## Gallus gallus RPRD1B, Regulation of nuclear pre-mRNA domain containing 1B

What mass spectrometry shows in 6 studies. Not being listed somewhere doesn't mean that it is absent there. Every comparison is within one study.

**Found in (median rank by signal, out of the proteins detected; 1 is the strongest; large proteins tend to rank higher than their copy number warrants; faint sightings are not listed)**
- DT40 cells	no. 720 of 5100 (2 studies, 580 to 860)
- liver	no. 1700 of 5300 (1 study)
- embryonic fibroblasts	no. 1600 of 2300 (1 study)
- brain	no. 3000 of 6300 (1 study)

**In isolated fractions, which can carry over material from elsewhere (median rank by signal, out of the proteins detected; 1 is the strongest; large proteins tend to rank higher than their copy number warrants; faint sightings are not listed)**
- DT40 cells, chromatin	no. 88 of 4200 (1 study)

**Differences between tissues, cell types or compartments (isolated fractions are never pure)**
- Gallus gallus embryo cells; migrasomes (collagen) vs cell body: 2.3x lower (n=3)
- Gallus gallus embryo cells; migrasomes (trypsin) vs cell body: 2.2x lower (n=2)